LPE P-16:1

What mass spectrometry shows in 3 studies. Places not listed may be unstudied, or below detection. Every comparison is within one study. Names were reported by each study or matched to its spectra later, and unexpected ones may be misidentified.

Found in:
  liver (Macaca fascicularis)  1 study
  blood serum (Macaca fascicularis)  1 study
  hepatic portal vein serum (Macaca fascicularis)  1 study
  colon (Mus musculus)  1 study

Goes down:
  colon of female mice; Pla2g10 knockout vs wild type, both on high-fat diet: 1.8× (n=15)
  human feces; colorectal cancer vs healthy controls: 1.7× (n=30)